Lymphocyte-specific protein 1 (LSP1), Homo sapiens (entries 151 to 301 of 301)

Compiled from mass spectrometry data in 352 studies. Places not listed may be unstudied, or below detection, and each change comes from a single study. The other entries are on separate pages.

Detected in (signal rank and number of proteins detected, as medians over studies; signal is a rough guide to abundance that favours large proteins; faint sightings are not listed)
- esophagus [#2000 of 5800 (3 studies, 2000 to 3500)]
- ascending colon [#1300 of 2300 (1 study)]
- ocular surface [#1100 of 1600 (1 study)]
- colon submucosa/wall [#1500 of 3000 (1 study)]
- KBM-7 cells [#2400 of 7500 (1 study)]
- jejunal enterocytes [#2200 of 6200 (1 study)]
- colon goblet cells [#2300 of 6800 (1 study)]
- PEER cells [#1700 of 3400 (1 study)]
- exocrine pancreas parenchyma [#1400 of 2500 (1 study)]
- carotid artery [#1300 of 2200 (1 study)]
- SCC-25 cells [#1700 of 3300 (1 study)]
- pancreatic tumor epithelium [#1700 of 3200 (1 study)]
- pancreatic neuroendocrine neoplasm [#2500 of 7000 (1 study)]
- liver [#2100 of 4800 (13 studies, middle half 1700 to 2800)]
- skin [#2100 of 4700 (5 studies, 1500 to 3000)]
- hepatocyte spheroids [#1700 of 3200 (1 study)]
- urine [#1600 of 2500 (2 studies, 1300 to 1800)]
- epithelium overlying fibroblastic foci [#1600 of 2500 (1 study)]
- iris [#1800 of 2800 (1 study)]
- thyroid gland [#1800 of 2800 (2 studies, 630 to 3000)]
- esophageal epithelium [#1700 of 2500 (1 study)]
- vertebra [#2600 of 5700 (1 study)]
- epidermis [#1800 of 2600 (1 study)]
- OCI-AML3 cells [#2200 of 4100 (1 study)]
- rectal cancer [#2200 of 4000 (1 study)]
- femoral artery [#2200 of 3600 (1 study)]
- stratum corneum [#2200 of 3500 (1 study)]
- subcutaneous adipose tissue [#2600 of 4800 (2 studies, 2500 to 2600)]
- glioblastoma tumor [#2100 of 3100 (1 study)]
- synovial membrane [#3200 of 7000 (1 study)]
- prostate [#2600 of 4700 (2 studies, 1700 to 3500)]
- craniopharyngioma [#2300 of 3600 (1 study)]
- aortic valve [#2400 of 3800 (1 study)]
- nasal epithelium ALI culture (Homo sapiens with Severe acute respiratory syndrome coronavirus 2) [#2600 of 4300 (1 study)]
- pelvis [#3000 of 5400 (1 study)]
- liver spheroids [#3200 of 5900 (1 study)]
- nasal epithelium ALI culture [#2800 of 4300 (1 study)]
- heart left ventricle [#3200 of 5600 (2 studies, 2000 to 4400)]
- HL-60 cells [#2600 of 3800 (1 study)]
- SEM cells [#3900 of 8100 (1 study)]
- jejunal mucosa [#3600 of 6400 (1 study)]
- PL-21 cells [#3400 of 5700 (1 study)]
- Merkel cell carcinoma xenograft tumor (Homo sapiens with Mus musculus) [#4900 of 11000 (1 study)]
- pancreas [#4000 of 6400 (3 studies, 1800 to 4300)]
- articular chondrocytes [#4500 of 7200 (1 study)]
- OCI-AML5 cells [#4100 of 5900 (1 study)]
- medulloblastoma [#4600 of 7200 (1 study)]
- kidney tubulointerstitium [#4700 of 6800 (1 study)]

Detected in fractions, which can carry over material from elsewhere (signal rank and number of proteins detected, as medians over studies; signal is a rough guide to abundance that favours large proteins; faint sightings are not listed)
- wound fluid, peptide fraction (<30 kDa filtrate) [#41 of 840 (1 study)]
- HL-60 cells, nucleus [#54 of 1300 (1 study)]
- MDS-L cells, nucleus [#120 of 2400 (1 study)]
- neutrophils, cytosol [#78 of 980 (2 studies, 76 to 80)]
- monocyte-derived macrophages, culture medium [#87 of 930 (1 study)]
- CD14+ monocytes, cell surface [#74 of 500 (1 study)]
- neutrophils, neutrophil extracellular traps [#92 of 640 (1 study)]
- KG-1a cells, SMA-resistant membranes [#200 of 2700 (1 study)]
- CD4+ T cells, extracellular vesicles [#220 of 1000 (1 study)]
- circulating angiogenic cells, culture medium [#230 of 1100 (1 study)]
- bronchoalveolar lavage fluid, depleted of abundant proteins [#300 of 1700 (1 study)]
- regulatory T cells, extracellular vesicles [#220 of 840 (1 study)]
- PLB-985 cells, extracellular vesicles [#300 of 1500 (1 study)]
- PLB-985 cells, extracellular vesicles (Homo sapiens with Aspergillus fumigatus) [#370 of 1500 (1 study)]
- C91/PL cells, virions (Homo sapiens with Human T-lymphotropic virus 1) [#560 of 2100 (1 study)]
- U937 cells, culture medium [#620 of 2100 (1 study)]

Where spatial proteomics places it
- plasma membrane [THP-1 cells]

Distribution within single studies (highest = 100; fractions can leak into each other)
- haematopoietic and lymphoid cancer cell lines 100, upper aerodigestive tract cancer cell lines 17, kidney cancer cell lines 16, stomach cancer cell lines 14, down to thyroid cancer cells 7
- Kupffer cells 100
- SKM-1 cells 100, SD-1 cells 68, KG-1a cells 64, KG-1 cells 54, down to OCI-AML3 cells 1
- TALL-104 cells 100, KOPN-8 cells 73, CCRF-SB cells 68, ALL-SIL cells 58, down to Jurkat cells 7
- stromal vascular fraction 100, white adipose tissue 21
- MM.1S cells extracellular vesicles 100, H929 cells extracellular vesicles 1
- NOMO-1 cells 100, MOLM-16 cells 1

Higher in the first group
- TGS1 knockdown vs control shRNA — human acute myeloid leukaemia cells — 2.8-fold (n=3)
- ulcerative colitis affected area vs control — ascending colon biopsies from pediatric patients — 1.6-fold (n=30)
- triple-negative breast tumor vs matched adjacent non-tumor tissue — surgically resected breast tissue from patients with triple-negative breast cancer — 3.3-fold (n=9)
- subarachnoid hemorrhage vs control — cerebrospinal fluid from human patients — 1.9-fold (n=4)
- colorectal cancer vs adenoma — colorectal carcinoma tissue vs colorectal adenoma tissue — 1.5-fold (n=30)
- active eosinophilic esophagitis vs controls without active disease — esophageal biopsies from people — 2.9-fold (n=15)
- ATRA (10 µM, 72 h) vs no ATRA, wild type — human HL-60 cells — 38-fold (n=2)
- sodium butyrate (0.5 mM, 5 days) vs undifferentiated — human HL-60 clone 15 cells — 1.5-fold (n=4)
- aneurysm tissue without thrombus vs control aorta — infrarenal abdominal aorta tissue from human adults — 13-fold (n=5)
- Crohn's disease vs healthy control — intestinal biopsies (ileum or colon) from newly diagnosed, treatment-naive patients and healthy controls — 2.1-fold (n=67)
- polyomavirus BK nephropathy vs stable graft function control — formalin-fixed paraffin-embedded kidney transplant biopsies from patients — quantified only in BK nephropathy (n=5, technical repeats)
- differentiation day 3 (72 h) vs proliferating myoblasts (day -1) — immortalized human KM155C25 skeletal muscle satellite cells — 1.4-fold (n=3)
- differentiation day 4 (96 h) vs proliferating myoblasts (day -1) — immortalized human KM155C25 skeletal muscle satellite cells — 1.4-fold (n=3)
- lymphocyte-rich hepatocellular carcinoma vs adjacent normal tissue — formalin-fixed paraffin-embedded liver tissue from patients with hepatocellular carcinoma — 7.5-fold (n=13)
- hepatocellular carcinoma tumor vs adjacent non-tumorous liver — immune cell-depleted cell pellets (tumor, hepatocyte and stromal cells) from liver tissue of patients with hepatocellular carcinoma — 2.4-fold (n=29)
- severe alcohol-related hepatitis vs healthy liver — RIPA-soluble protein fraction of human liver tissue — 2.3-fold (n=11)
- autoimmune hepatitis vs metabolic dysfunction-associated steatotic liver disease — liver tissue of adults — 2-fold (n=15)
- M1 macrophages vs monocytes — monocyte-derived myeloid cells from healthy human blood donors vs monocytes from healthy human blood donors — 2.1-fold (n=3)
- M2 macrophages vs monocytes — monocyte-derived myeloid cells from healthy human blood donors vs monocytes from healthy human blood donors — 1.9-fold (n=3)
- pancreatic ductal adenocarcinoma vs normal — formalin-fixed paraffin-embedded pancreas tissue from people — quantified only in ductal adenocarcinoma (n=9)
- signet ring carcinoma cells vs non-cancerous epithelial cells — laser-microdissected cells from formalin-fixed prostate tissue of a patient with signet ring cell carcinoma — 1.8-fold (n=3)
- CTCF degradation by IAA (48 h) vs untreated — human SEM B-cell acute lymphoblastic leukemia cells carrying an auxin-inducible degron on CTCF — 1.5-fold (n=3)
- skin incision vs contralateral non-incised skin — skin biopsies of human volunteers — 1.5-fold (n=21)
- 2 days after wounding vs 1 day after wounding — full-thickness skin biopsies from leg wounds of healthy older adults — 1.6-fold (n=14)
- 7 days after wounding vs 1 day after wounding — full-thickness skin biopsies from leg wounds of healthy older adults — 1.6-fold (n=14)
- elexacaftor/tezacaftor/ivacaftor therapy (3 months) vs before therapy, in cystic fibrosis — sputum of adults and adolescents — 1.7-fold (n=33)
- LPS + IFNγ (48 h) vs PBS control — PMA-differentiated human THP-1 macrophages — 3.5-fold (n=4)
- squamous cell carcinoma vs basal cell carcinoma — tumour interstitial fluid from human skin tumour biopsies — 2.4-fold (n=7)
- prostratin vs untreated — human U1 promonocytic cells latently infected with HIV-1 — 1.7-fold (n=3)
- bladder outlet obstruction before TURP vs controls without obstruction — bladder dome biopsies (urothelium-covered muscle) from adult humans — 14-fold (n=4)
- reconditioning with whole blood vs decellularized — tissue-engineered human veins — 4.1-fold (n=15)

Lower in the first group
- about 31-33 weeks vs about 26 weeks of gestation — albumin-depleted amniotic fluid from pregnant women — 1.7-fold (n=7)
- EBV infection (2 days) vs uninfected — primary B cells isolated from human peripheral blood and cultured — 2.2-fold (n=3)
- EBV infection (4 days) vs uninfected — primary B cells isolated from human peripheral blood and cultured — 2.8-fold (n=3)
- EBV infection (7 days) vs uninfected — primary B cells isolated from human peripheral blood and cultured — 2.3-fold (n=3)
- EBV infection (14 days) vs uninfected — primary B cells isolated from human peripheral blood and cultured — 1.8-fold (n=3)
- EBV infection (28 days) vs uninfected — primary B cells isolated from human peripheral blood and cultured — 1.7-fold (n=3)
- invasive carcinoma vs FOXJ1-negative epithelium — laser-microdissected epithelial cells from human fallopian tube lesions and high-grade serous carcinoma — 1.8-fold (n=6)
- serum-free substitute vs fetal bovine serum at seeding, 2 weeks culture — 3D spheroids of primary human hepatocytes — quantified only in FBS week 2 (n=4)
- stimulation (anti-CD3/CD28, IL-12, IL-18, 18 h) vs IL-2 only — IL-2 expanded human MAIT cells isolated from blood and cultured — 1.7-fold (n=4)
- M2a (M-CSF, then IL-4 and IL-13) vs M1 (GM-CSF, then LPS and IFN-γ) — primary human monocyte-derived macrophages differentiated in vitro from blood CD14+ monocytes — 2.6-fold (n=4)
- M2c (M-CSF, then IL-10) vs M1 (GM-CSF, then LPS and IFN-γ) — primary human monocyte-derived macrophages differentiated in vitro from blood CD14+ monocytes — 3.4-fold (n=4)
- ALAS1 sgRNA vs scrambled sgRNA, 4 days after doxycycline — human OCI-AML3 acute myeloid leukemia cells with doxycycline-induced sgRNA expression — 2-fold (n=4)
- 6 months after non-surgical periodontal treatment vs before treatment — saliva of adults with stage III grade C periodontitis — 4.3-fold (n=10)
- 6 months vs 1 month after non-surgical periodontal treatment — saliva of adults with stage III grade C periodontitis — 3.3-fold (n=10)
- leiomyosarcoma vs undifferentiated pleomorphic sarcoma — formalin-fixed paraffin-embedded soft tissue sarcoma tumours from patients — 1.8-fold (n=10)
- periprosthetic joint infection vs non-infectious arthroplasty failure — sonicate fluid from arthroplasty components removed at revision surgery from people — 2-fold (n=24)
- 20 nm ammonium gold nanoparticles (15 µg/mL, 24 h) vs untreated — undifferentiated human THP-1 monocytic cells — 3.2-fold (n=3)
- ERAP1 inhibitor compound 3 (10 µM, 6 days) vs DMSO control — human THP-1 leukemia cells — 1.9-fold (n=3)

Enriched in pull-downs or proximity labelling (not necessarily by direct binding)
- BirA-KINDLIN3 vs wild type, both with biotin — streptavidin pull-downs from human NB4 promyelocytic leukemia cells differentiated with ATRA for 7 days — 3.5-fold (n=3)
- anti-phospho-STAT3 (Y705) pull-down vs IgG control pull-down, scrambled siRNA — pull-downs from human primary CD4+ T cells differentiated in culture into Th17 cells — 180-fold (n=4)

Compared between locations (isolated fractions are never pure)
- immune-enriched vs tumor-enriched cellular neighborhood — archival FFPE triple-negative breast cancer tissue, laser-microdissected cellular neighborhoods — quantified only in immune-enriched (n=4)
- nucleus vs cytosol, resting cells — Homo sapiens CD4+ T cells — 2.7-fold higher (n=3)
- fibroblastic foci vs IPF alveoli — laser-capture microdissected formalin-fixed lung tissue from humans — 1.5-fold higher (n=12)
- low-density vs normal-density neutrophils, both from G-CSF-treated donors — Homo sapiens — 4-fold lower (n=6)
- low-density vs normal-density neutrophils, both after surgery — Homo sapiens — 2.6-fold lower (n=4)
- ductal organoids vs exocrine tissue — Homo sapiens — quantified only in Exocrine tissue (n=2)
- stroma vs tumor epithelium — Homo sapiens — 2.4-fold higher (n=15)
- SCC-25 cells vs HSC-6 cells — Homo sapiens — quantified only in SCC-25 (n=3)
- whole adipose tissue vs stromal vascular fraction — Homo sapiens — 4.6-fold lower (n=7)

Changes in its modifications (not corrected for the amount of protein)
- K310 acetylation (P33241): KANSL2 knockout vs wild type — human JJN3 multiple myeloma cells — 1.3-fold lower (n=4)
- K316 acetylation (P33241): KANSL2 knockout vs wild type — human JJN3 multiple myeloma cells — 1.6-fold higher (n=4)
- S130 phosphorylation (P33241): overnight delay vs direct processing, both snap-frozen — mononuclear cells from acute myeloid leukemia patient blood, snap-frozen — 2.5-fold higher (n=2)
- S177 phosphorylation (P33241): overnight delay vs direct processing, both snap-frozen — mononuclear cells from acute myeloid leukemia patient blood, snap-frozen — 2.6-fold higher (n=2)
- S188 phosphorylation (P33241): 10% serum (10 min) vs untreated — human HaCaT cells — 4.5-fold lower (n=4)
- S189 phosphorylation (P33241): overnight delay vs direct processing, both snap-frozen — mononuclear cells from acute myeloid leukemia patient blood, snap-frozen — 1.7-fold higher (n=2)
- S189 phosphorylation (P33241): z-VAD-FMK added to carfilzomib vs carfilzomib alone — human MM.1S multiple myeloma cells — 2.9-fold lower (n=3)
- S193 phosphorylation (P33241): 30 min anti-IgM stimulation vs unstimulated, both with DMSO solvent — human BL-2 Burkitt lymphoma cells — 1.4-fold higher (n=2)
- S204 phosphorylation (P33241): 30 min anti-IgM stimulation vs unstimulated, both with DMSO solvent — human BL-2 Burkitt lymphoma cells — 1.3-fold higher (n=2)
- S208 phosphorylation (P33241): overnight delay vs direct processing, both snap-frozen — mononuclear cells from acute myeloid leukemia patient blood, snap-frozen — 42-fold higher (n=2)
- S214 phosphorylation (P33241): additional 10% serum (10 min) vs untreated — human SU-DHL-4 cells — 190-fold higher (n=4)
- S218 phosphorylation (P33241): prostaglandin E2 vs untreated — human primary CD8+ T cells — 4-fold higher (n=5)
- S252 phosphorylation (P33241): prostaglandin E2 vs untreated — human primary CD8+ T cells — 1.9-fold lower (n=5)
- T175 phosphorylation (P33241): 30 min anti-IgM stimulation vs unstimulated, both with DMSO solvent — human BL-2 Burkitt lymphoma cells — 1.6-fold lower (n=2)
- T175 phosphorylation (P33241): overnight delay vs direct processing, both snap-frozen — mononuclear cells from acute myeloid leukemia patient blood, snap-frozen — 3-fold higher (n=2)
- T202 phosphorylation (P33241): 30 min anti-IgM stimulation vs unstimulated, both with DMSO solvent — human BL-2 Burkitt lymphoma cells — 2.2-fold higher (n=2)
- Y125 phosphorylation (P33241): 30 min anti-IgM stimulation vs unstimulated, both with DMSO solvent — human BL-2 Burkitt lymphoma cells — 3-fold higher (n=2)
- Y125 tyrosine phosphorylation (P33241): CSK inhibitor (120 min) vs DMSO — human HBL1 B-cell lymphoma cells — 2.5-fold lower (n=3)
- Y125 phosphotyrosine (P33241): pirtobrutinib vs DMSO in BTK L528W cells — human TMD8 lymphoma cells expressing BTK — 1.5-fold higher (n=3)